Protein content of human SQ20B laryngeal squamous carcinoma cells (rows 1–230 of 3227)

SQ20B is a human head and neck squamous cell carcinoma line derived from a laryngeal tumour and known for resistance to ionizing radiation. Whole-cell protein extracts from growing cultures were digested in gel and analysed by label-free mass spectrometry.

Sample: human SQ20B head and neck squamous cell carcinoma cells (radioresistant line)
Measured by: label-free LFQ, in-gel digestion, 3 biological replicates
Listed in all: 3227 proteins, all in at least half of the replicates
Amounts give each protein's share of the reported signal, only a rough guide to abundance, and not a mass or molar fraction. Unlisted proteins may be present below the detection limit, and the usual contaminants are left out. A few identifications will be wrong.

ACTG1 (Actin, cytoplasmic 2) [P63261]: 3.5%; HSP90AB1 (Heat shock protein HSP 90-beta) [P08238]: 1.6%; ANXA1 (Annexin A1) [P04083]: 1.6%; GAPDH (Glyceraldehyde-3-phosphate dehydrogenase) [P04406]: 1.5%; TUBA1B (Tubulin alpha-1B chain) [P68363]: 1.5%; HSPA8 (Heat shock cognate 71 kDa protein) [P11142]: 1.4%; ENO1 (Alpha-enolase) [P06733]: 1.4%; EEF2 (Elongation factor 2) [P13639]: 1.4%; TUBB4B (Tubulin beta-4B chain) [P68371]: 1.3%; ANXA2 (Annexin A2) [P07355]: 1.2%; EEF1A1 (Elongation factor 1-alpha 1) [P68104]: 1.1%; TPI1 (Triosephosphate isomerase) [P60174]: 1%; PKM (Pyruvate kinase PKM) [P14618]: 1%; CFL1 (Cofilin-1) [G3V1A4]: 1%; FLNA (Filamin A) [Q60FE5]: 0.9%; NPM1 (Nucleophosmin) [P06748]: 0.81%; ACTN4 (Alpha-actinin-4) [O43707]: 0.78%; PPIA (Peptidyl-prolyl cis-trans isomerase A) [P62937]: 0.75%; MYH9 (Myosin-9) [P35579]: 0.7%; HSP90AA1 (Heat shock protein HSP 90-alpha) [P07900]: 0.66%; EIF5A (Eukaryotic translation initiation factor 5A-1) [P63241]: 0.66%; AHNAK (Neuroblast differentiation-associated protein AHNAK) [Q09666]: 0.65%; LDHA (L-lactate dehydrogenase A chain) [P00338]: 0.62%; HSPD1 (60 kDa heat shock protein, mitochondrial) [P10809]: 0.62%; GSTP1 (Glutathione S-transferase P) [P09211]: 0.58%; YWHAZ (14-3-3 protein zeta/delta) [P63104]: 0.57%; NCL (Nucleolin) [P19338]: 0.54%.
HSPA5 (Endoplasmic reticulum chaperone BiP) [P11021]: 0.54%; HNRNPA1 (Heterogeneous nuclear ribonucleoprotein A1) [F8W6I7]: 0.53%; SFN (14-3-3 protein sigma) [P31947]: 0.53%; ACTN1 (Alpha-actinin-1) [P12814]: 0.52%; SLC3A2 (4F2 cell-surface antigen heavy chain) [F5GZS6]: 0.48%; ALDOA (Fructose-bisphosphate aldolase A) [P04075]: 0.47%; CCT2 (T-complex protein 1 subunit beta) [P78371]: 0.46%; FLNB (Filamin-B) [O75369]: 0.45%; HNRNPA2B1 (Heterogeneous nuclear ribonucleoproteins A2/B1) [P22626]: 0.45%; YWHAE (14-3-3 protein epsilon) [P62258]: 0.45%; EEF1G (Elongation factor 1-gamma) [P26641]: 0.43%; PGK1 (Phosphoglycerate kinase 1) [P00558]: 0.43%; EGFR (Epidermal growth factor receptor) [P00533]: 0.42%; LDHB (L-lactate dehydrogenase B chain) [P07195]: 0.41%; RPSA (40S ribosomal protein SA) [C9J9K3]: 0.41%; PGAM1 (Phosphoglycerate mutase 1) [P18669]: 0.41%; SET (Protein SET) [Q01105]: 0.4%; NME1-NME2 (Nucleoside diphosphate kinase) [Q32Q12]: 0.39%; PFN1 (Profilin-1) [P07737]: 0.39%; HNRNPK (Heterogeneous nuclear ribonucleoprotein K) [P61978]: 0.38%; RPL4 (Large ribosomal subunit protein uL4) [P36578]: 0.38%; TPM3 (Tropomyosin alpha-3 chain) [P06753]: 0.37%; VCL (Vinculin) [P18206]: 0.36%; HMGB1 (High mobility group protein B1) [P09429]: 0.35%; VCP (Transitional endoplasmic reticulum ATPase) [P55072]: 0.33%; HSPA9 (Stress-70 protein, mitochondrial) [P38646]: 0.32%; HSP90B1 (Endoplasmin) [P14625]: 0.32%.
RANBP1 (Ran-specific GTPase-activating protein) [P43487]: 0.31%; FSCN1 (Fascin) [Q16658]: 0.31%; RPS3A (Small ribosomal subunit protein eS1) [P61247]: 0.3%; RPS27A (Ubiquitin-ribosomal protein eS31 fusion protein) [P62979]: 0.29%; ANXA5 (Annexin A5) [P08758]: 0.29%; EIF4A1 (Eukaryotic initiation factor 4A-I) [P60842]: 0.28%; PRDX1 (Peroxiredoxin-1) [Q06830]: 0.28%; RPS4X (Small ribosomal subunit protein eS4, X isoform) [P62701]: 0.28%; ACTBL2 (Beta-actin-like protein 2) [Q562R1]: 0.27%; PDLIM1 (PDZ and LIM domain protein 1) [O00151]: 0.27%; KPNB1 (Importin subunit beta-1) [Q14974]: 0.27%; EEF1D (Elongation factor 1-delta) [E9PRY8]: 0.27%; TPM4 (Tropomyosin alpha-4 chain) [P67936]: 0.27%; ACTC1 (Actin, alpha cardiac muscle 1) [P68032]: 0.26%; YBX1 (Y-box-binding protein 1) [P67809]: 0.25%; PDIA3 (Protein disulfide-isomerase A3) [P30101]: 0.25%; RPLP0 (Large ribosomal subunit protein uL10) [P05388]: 0.25%; RPL7 (Large ribosomal subunit protein uL30) [P18124]: 0.24%; HNRNPU (Heterogeneous nuclear ribonucleoprotein U) [Q00839]: 0.24%; TUBB (Tubulin beta chain) [Q5JP53]: 0.24%; RPL18 (60S ribosomal protein L18) [J3QQ67]: 0.24%; RPS13 (Small ribosomal subunit protein uS15) [P62277]: 0.24%; SPTAN1 (Spectrin alpha chain, non-erythrocytic 1) [Q13813]: 0.24%; PHGDH (D-3-phosphoglycerate dehydrogenase) [O43175]: 0.24%; CANX (Calnexin) [P27824]: 0.23%; KRT18 (Keratin, type I cytoskeletal 18) [P05783]: 0.23%; RPL6 (Large ribosomal subunit protein eL6) [Q02878]: 0.23%.
TKT (Transketolase) [P29401]: 0.23%; RPL7A (Large ribosomal subunit protein eL8) [P62424]: 0.23%; EZR (Ezrin) [P15311]: 0.23%; PLEC (Plectin) [Q15149]: 0.22%; MSN (Moesin) [P26038]: 0.22%; HSPB1 (Heat shock protein beta-1) [P04792]: 0.22%; CCT4 (T-complex protein 1 subunit delta) [P50991]: 0.22%; RPS18 (Small ribosomal subunit protein uS13) [P62269]: 0.22%; RPS7 (Small ribosomal subunit protein eS7) [P62081]: 0.21%; LRPPRC (Leucine-rich PPR motif-containing protein, mitochondrial) [P42704]: 0.21%; ATP5F1B (ATP synthase F(1) complex subunit beta, mitochondrial) [P06576]: 0.21%; TPT1 (Translationally-controlled tumor protein) [P13693]: 0.2%; RPS5 (40S ribosomal protein S5) [M0R0F0]: 0.2%; YWHAB (14-3-3 protein beta/alpha) [P31946]: 0.2%; PA2G4 (Proliferation-associated protein 2G4) [Q9UQ80]: 0.2%; RPS9 (40S ribosomal protein S9) [A0A024R4M0]: 0.2%; HNRNPC (Heterogeneous nuclear ribonucleoproteins C1/C2) [P07910]: 0.2%; SERBP1 (SERPINE1 mRNA-binding protein 1) [Q8NC51]: 0.2%; STIP1 (Stress-induced-phosphoprotein 1) [P31948]: 0.19%; ANP32A (Acidic leucine-rich nuclear phosphoprotein 32 family member A) [H0YN26]: 0.19%; PPIB (Peptidyl-prolyl cis-trans isomerase B) [P23284]: 0.19%; PLS3 (Plastin-3) [P13797]: 0.19%; RPLP2 (Large ribosomal subunit protein P2) [P05387]: 0.19%; RPL8 (Large ribosomal subunit protein uL2) [P62917]: 0.19%; PTGES3 (Prostaglandin E synthase 3) [A0A087WYT3]: 0.19%; ANXA8L1 (Annexin A8-like protein 1) [Q5VT79]: 0.18%; H4C1 (Histone H4) [P62805]: 0.18%.
RPL13 (Large ribosomal subunit protein eL13) [P26373]: 0.18%; RACK1 (Small ribosomal subunit protein RACK1) [P63244]: 0.18%; GANAB (Neutral alpha-glucosidase AB) [Q14697]: 0.18%; PABPC1 (Polyadenylate-binding protein 1) [P11940]: 0.18%; HSPA1B (Heat shock 70 kDa protein 1B) [P0DMV9]: 0.18%; LMNA (Prelamin-A/C) [P02545]: 0.17%; MDH2 (Malate dehydrogenase, mitochondrial) [P40926]: 0.17%; RPS2 (Small ribosomal subunit protein uS5) [P15880]: 0.17%; EIF4G1 (Eukaryotic translation initiation factor 4 gamma 1) [E9PGM1]: 0.17%; CALR (Calreticulin) [P27797]: 0.17%; CLIC1 (Chloride intracellular channel protein 1) [O00299]: 0.17%; ANP32B (Acidic leucine-rich nuclear phosphoprotein 32 family member B) [Q92688]: 0.17%; CCT8 (T-complex protein 1 subunit theta) [P50990]: 0.16%; CTNNA1 (Catenin alpha-1) [P35221]: 0.16%; ILF3 (Interleukin enhancer-binding factor 3) [Q12906]: 0.16%; IQGAP1 (Ras GTPase-activating-like protein IQGAP1) [P46940]: 0.16%; RPS19 (Small ribosomal subunit protein eS19) [P39019]: 0.16%; PRDX5 (Peroxiredoxin-5, mitochondrial) [P30044]: 0.16%; HNRNPD (Heterogeneous nuclear ribonucleoprotein D0) [Q14103]: 0.15%; ANXA3 (Annexin A3) [P12429]: 0.15%; IMPDH2 (Inosine-5'-monophosphate dehydrogenase 2) [P12268]: 0.15%; IPO5 (Importin-5) [O00410]: 0.15%; RPS8 (Small ribosomal subunit protein eS8) [P62241]: 0.15%; RPL14 (Large ribosomal subunit protein eL14) [P50914]: 0.15%; NAP1L1 (Nucleosome assembly protein 1-like 1) [F8VY35]: 0.15%; RPL17 (60S ribosomal protein L17) [A0A087WXM6]: 0.15%; PRDX6 (Peroxiredoxin-6) [P30041]: 0.15%.
MTHFD1 (C-1-tetrahydrofolate synthase, cytoplasmic) [P11586]: 0.14%; S100A11 (Protein S100-A11) [P31949]: 0.14%; RPL23A (Large ribosomal subunit protein uL23) [P62750]: 0.14%; CTNND1 (Catenin delta-1) [O60716]: 0.14%; EIF3A (Eukaryotic translation initiation factor 3 subunit A) [Q14152]: 0.14%; H2BC21 (Histone H2B type 2-E) [Q16778]: 0.14%; POP1 (Ribonucleases P/MRP protein subunit POP1) [Q99575]: 0.14%; YWHAQ (14-3-3 protein theta) [P27348]: 0.14%; SRSF3 (Serine/arginine-rich splicing factor 3) [P84103]: 0.14%; CCT3 (T-complex protein 1 subunit gamma) [P49368]: 0.14%; TAGLN2 (Transgelin-2) [P37802]: 0.14%; LRRC59 (Leucine-rich repeat-containing protein 59) [Q96AG4]: 0.13%; RPS17 (Small ribosomal subunit protein eS17) [P08708]: 0.13%; CCT5 (T-complex protein 1 subunit epsilon) [P48643]: 0.13%; RAN (GTP-binding nuclear protein Ran) [J3KQE5]: 0.13%; CLTC (Clathrin heavy chain 1) [A0A087WVQ6]: 0.13%; PPP2R1A (Serine/threonine-protein phosphatase 2A 65 kDa regulatory subunit A alpha isoform) [P30153]: 0.13%; TLN1 (Talin-1) [Q9Y490]: 0.13%; PEBP1 (Phosphatidylethanolamine-binding protein 1) [P30086]: 0.13%; TPD52L2 (Tumor protein D54) [O43399]: 0.13%; HNRNPH1 (Heterogeneous nuclear ribonucleoprotein H) [G8JLB6]: 0.13%; RPLP1 (Large ribosomal subunit protein P1) [P05386]: 0.13%; MDH1 (Malate dehydrogenase, cytoplasmic) [P40925]: 0.13%; P4HB (Protein disulfide-isomerase) [P07237]: 0.13%; ATP5F1A (ATP synthase F(1) complex subunit alpha, mitochondrial) [P25705]: 0.13%; GPI (Glucose-6-phosphate isomerase) [A0A0A0MTS2]: 0.13%; RPL10 (Large ribosomal subunit protein uL16) [P27635]: 0.12%.
SYNCRIP (Heterogeneous nuclear ribonucleoprotein Q) [O60506]: 0.12%; PDE6H (Myosin light polypeptide 6) [F8W1R7]: 0.12%; GOT2 (Aspartate aminotransferase, mitochondrial) [P00505]: 0.12%; CSE1L (Exportin-2) [P55060]: 0.12%; FASN (Fatty acid synthase) [P49327]: 0.12%; RPS25 (Small ribosomal subunit protein eS25) [P62851]: 0.12%; EEF1B2 (Elongation factor 1-beta) [P24534]: 0.12%; LIMA1 (LIM domain and actin-binding protein 1) [Q9UHB6]: 0.12%; RPL15 (Large ribosomal subunit protein eL15) [P61313]: 0.12%; CCT6A (T-complex protein 1 subunit zeta) [P40227]: 0.12%; UBA1 (Ubiquitin-like modifier-activating enzyme 1) [P22314]: 0.12%; XRCC6 (X-ray repair cross-complementing protein 6) [P12956]: 0.12%; DYNC1H1 (Cytoplasmic dynein 1 heavy chain 1) [Q14204]: 0.12%; RPL19 (Ribosomal protein L19) [J3QR09]: 0.12%; RPL35 (Large ribosomal subunit protein uL29) [P42766]: 0.12%; PCBP2 (Poly(rC)-binding protein 2) [Q15366]: 0.12%; HNRNPAB (Heterogeneous nuclear ribonucleoprotein A/B) [D6R9P3]: 0.12%; DDX5 (Probable ATP-dependent RNA helicase DDX5) [J3KTA4]: 0.11%; NACA (Nascent polypeptide-associated complex subunit alpha) [F8VZJ2]: 0.11%; SPTBN1 (Spectrin beta chain, non-erythrocytic 1) [Q01082]: 0.11%; PCNA (Proliferating cell nuclear antigen) [P12004]: 0.11%; PSMA5 (Proteasome subunit alpha type-5) [P28066]: 0.11%; RANGAP1 (Ran GTPase-activating protein 1) [P46060]: 0.11%; RPS16 (Small ribosomal subunit protein uS9) [P62249]: 0.11%; EIF4B (Eukaryotic translation initiation factor 4B) [E7EX17]: 0.11%; AARS1 (Alanine--tRNA ligase, cytoplasmic) [P49588]: 0.11%; RPL23 (Large ribosomal subunit protein uL14) [P62829]: 0.11%.
SRSF1 (Serine/arginine-rich splicing factor 1) [J3KTL2]: 0.11%; HSPH1 (Heat shock protein 105 kDa) [Q92598]: 0.11%; BTF3 (Transcription factor BTF3) [P20290]: 0.11%; PSMD2 (26S proteasome non-ATPase regulatory subunit 2) [Q13200]: 0.11%; RPL31 (Large ribosomal subunit protein eL31) [P62899]: 0.11%; H1-5 (Histone H1.5) [P16401]: 0.11%; PRKDC (DNA-dependent protein kinase catalytic subunit) [P78527]: 0.11%; PPA1 (Inorganic pyrophosphatase) [Q15181]: 0.11%; CTTN (Src substrate cortactin) [Q14247]: 0.1%; RPS3 (Small ribosomal subunit protein uS3) [P23396]: 0.1%; RPL12 (Large ribosomal subunit protein uL11) [P30050]: 0.1%; H1-2 (Histone H1.2) [P16403]: 0.1%; CNN2 (Calponin-2) [B4DDF4]: 0.1%; G3BP1 (Ras GTPase-activating protein-binding protein 1) [Q13283]: 0.1%; PLIN3 (Perilipin-3) [O60664]: 0.1%; PARK7 (Parkinson disease protein 7) [Q99497]: 0.099%; EIF4H (Eukaryotic translation initiation factor 4H) [Q15056]: 0.099%; RPL22 (Large ribosomal subunit protein eL22) [P35268]: 0.099%; TXN (Thioredoxin) [P10599]: 0.099%; RPL27A (Large ribosomal subunit protein uL15) [P46776]: 0.098%; SHMT2 (Serine hydroxymethyltransferase, mitochondrial) [P34897]: 0.096%; SLC25A5 (ADP/ATP translocase 2) [P05141]: 0.096%; PSMA1 (Proteasome subunit alpha type-1) [P25786]: 0.096%; RPL24 (60S ribosomal protein L24) [C9JXB8]: 0.096%; ATIC (Bifunctional purine biosynthesis protein ATIC) [P31939]: 0.096%; TUBB6 (Tubulin beta-6 chain) [Q9BUF5]: 0.094%; VAPA (Vesicle-associated membrane protein-associated protein A) [Q9P0L0]: 0.094%.
RPS14 (Small ribosomal subunit protein uS11) [P62263]: 0.093%; SERPINB5 (Serpin B5) [P36952]: 0.092%; RPS11 (Small ribosomal subunit protein uS17) [P62280]: 0.092%; SRSF7 (Serine/arginine-rich splicing factor 7) [A0A0B4J1Z1]: 0.092%; RPS12 (Small ribosomal subunit protein eS12) [P25398]: 0.091%; TNKS1BP1 (182 kDa tankyrase-1-binding protein) [Q9C0C2]: 0.091%; PDIA6 (Protein disulfide-isomerase A6) [Q15084]: 0.09%; TUFM (Elongation factor Tu, mitochondrial) [P49411]: 0.09%; XRCC5 (X-ray repair cross-complementing protein 5) [P13010]: 0.09%; MYOF (Myoferlin) [Q9NZM1]: 0.09%; DDX3X (ATP-dependent RNA helicase DDX3X) [A0A0D9SFB3]: 0.089%; UBE2L3 (Ubiquitin-conjugating enzyme E2 L3) [P68036]: 0.089%; RPL11 (Large ribosomal subunit protein uL5) [P62913]: 0.089%; PTBP1 (Polypyrimidine tract-binding protein 1) [A6NLN1]: 0.088%.

Alongside actin, chaperones, glycolytic enzymes and tubulins, the epidermal growth factor receptor ranks among the forty most abundant proteins, as does the amino acid transporter subunit SLC3A2. Annexin A1 is especially prominent near the top.